== Ribosomal protein uL3-like (RPL3L), Homo sapiens ==

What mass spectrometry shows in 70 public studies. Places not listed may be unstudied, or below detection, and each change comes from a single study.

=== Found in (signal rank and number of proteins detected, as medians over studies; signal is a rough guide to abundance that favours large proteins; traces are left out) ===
* pancreatic tumor stroma | no. 160 of 1900 (1 study)
* AGS cells | no. 270 of 5200 (2 studies, 250 to 290)
* heart left ventricle | no. 1000 of 6800 (2 studies, 400 to 1600)
* left atrium | no. 950 of 5300 (1 study)
* myocardium | no. 740 of 2800 (1 study)
* interventricular septum | no. 1000 of 5400 (1 study)
* exocrine pancreas parenchyma | no. 720 of 2500 (1 study)
* muscle-tendon tissue | no. 910 of 3000 (1 study)
* heart | no. 1100 of 4200 (3 studies, 640 to 1800)
* right atrium | no. 1400 of 5200 (2 studies, 1300 to 1400)
* MO3.13 cells | no. 880 of 2000 (1 study)
* DAOY cells | no. 1700 of 7000 (1 study)
* adrenal gland | no. 1300 of 3600 (1 study)
* skeletal muscle fibers | no. 1000 of 2400 (3 studies, 640 to 1100)
* ovary | no. 1300 of 3600 (2 studies, 1200 to 1300)
* skeletal muscle | no. 1100 of 2400 (11 studies, middle half 900 to 1200)
* pancreatic stroma | no. 1000 of 2000 (1 study)
* pancreatic islets | no. 1600 of 4700 (1 study)
* aortic smooth muscle cells | no. 1700 of 5300 (1 study)
* iPSC-derived neural stem cells (Homo sapiens with Zika virus) | no. 950 of 1500 (1 study)
* tonsil | no. 1200 of 2200 (1 study)
* endometrium | no. 1600 of 4000 (1 study)
* OE33 cells | no. 1900 of 5500 (1 study)
* left ventricle | no. 1900 of 5000 (5 studies, 710 to 2800)
* soleus muscle | no. 1800 of 4700 (2 studies, 1200 to 2400)
* hepatocytes | no. 1700 of 4000 (2 studies, 1300 to 2200)
* seminal vesicle | no. 1200 of 1800 (1 study)
* pancreas | no. 1400 of 2600 (4 studies, 1400 to 1500)
* Caki-1 cells | no. 1400 of 2200 (1 study)
* anus | no. 1500 of 2600 (1 study)
* medulla oblongata | no. 1700 of 2900 (1 study)
* A431 cells | no. 2100 of 4400 (1 study)
* cerebellum | no. 2200 of 3900 (1 study)
* OCI cells | no. 2000 of 2900 (1 study)
* HepG2 cells | no. 3400 of 8200 (3 studies, 2800 to 3800)
* frontal cortex | no. 2300 of 3700 (1 study)
* THP-1 macrophages | no. 3200 of 7100 (1 study)
* THP-1 macrophages (Homo sapiens with Vaccinia virus) | no. 3300 of 7200 (1 study)
* cultured cancer cells | no. 3700 of 8300 (1 study)
* intestinal organoid monolayers | no. 3400 of 6300 (1 study)
* PANC-1 cells | no. 4200 of 7800 (1 study)
* intestinal organoid monolayers (Homo sapiens with microbial community) | no. 3800 of 6300 (1 study)
* exocrine pancreas | no. 4100 of 6700 (1 study)
* HT-29 cells | no. 4400 of 7500 (1 study)
* HT-1080 cells | no. 4700 of 8200 (1 study)
* mesenchymal stem cells | no. 4200 of 6300 (1 study)

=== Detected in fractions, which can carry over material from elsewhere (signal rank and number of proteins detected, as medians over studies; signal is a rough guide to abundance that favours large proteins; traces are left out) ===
* HEK293T cells, microsomes | no. 970 of 6400 (1 study)
* liver, microsomes | no. 880 of 3800 (1 study)

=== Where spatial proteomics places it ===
* high-density nucleosol, including ribosome | HCC827 cells, MCF7 cells, NCI-H322 cells, U251 cells
* nucleus | NCI-H1568 cells, NCI-H1975 cells, NCI-H2009 cells, NCI-H727 cells

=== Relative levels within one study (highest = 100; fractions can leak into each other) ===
* fractions of HEK293T cells: microsomes 100, REEP5-positive ER membrane vesicles 43, whole 26
* fractions of HEK293T cells: microsomes 100, SEC61b-positive ER membrane vesicles 27, whole 15

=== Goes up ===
* shRPL3 with RPL3L expression vs parental RPL3-expressing cells, both with doxycycline for 8 days — human AC16 cardiomyocyte cell line cells — 11x (n=3)
* iPSC 201B7 vs parental dermal fibroblasts — human induced pluripotent stem cells 201B7 vs human dermal fibroblasts HDF1388 in culture — quantified only in iPSC (n=3)
* PUM2 siRNA vs non-targeting siRNA — human KGN granulosa tumor cells — 1.6x (n=3)
* IGF1 supplementation vs none, day 10 of differentiation — primary human myotubes differentiated in culture from skeletal muscle myoblasts in serum-free medium — 2x (n=4)

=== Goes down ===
* 9 days of differentiation vs undifferentiated iPSCs — human iPSC-derived NGN2-induced glial-free excitatory neurons (igNeurons) differentiated from iPSCs — 3.1x (n=3)
* day 40 neurons vs undifferentiated iPSCs — human iPSC-derived NGN2-induced glial-free excitatory neurons (igNeurons) differentiated from iPSCs — 5x (n=3)
* day 10 of neuronal differentiation vs undifferentiated iPSCs — human KOLF2.1J iPSCs differentiated into neurons in culture — 2.7x (n=5)
* day 14 of neuronal differentiation vs undifferentiated iPSCs — human KOLF2.1J iPSCs differentiated into neurons in culture — 3.7x (n=5)
* day 21 of neuronal differentiation vs undifferentiated iPSCs — human KOLF2.1J iPSCs differentiated into neurons in culture — 3.5x (n=5)
* day 28 of neuronal differentiation vs undifferentiated iPSCs — human KOLF2.1J iPSCs differentiated into neurons in culture — 4.6x (n=5)

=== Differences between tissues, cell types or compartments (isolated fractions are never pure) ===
* nucleus vs cytosol, resting cells — Homo sapiens CD4+ T cells — 2.3x lower (n=3)
* membrane/organelle fraction vs cytosol, resting cells — Homo sapiens CD4+ T cells — 2.5x lower (n=3)
* microsomes vs cell lysate — human HEK293T cells expressing cleavable epitope-tagged REEP5 — 3.7x higher (n=3)
* stroma vs tumor epithelium — Homo sapiens — 11x higher (n=15)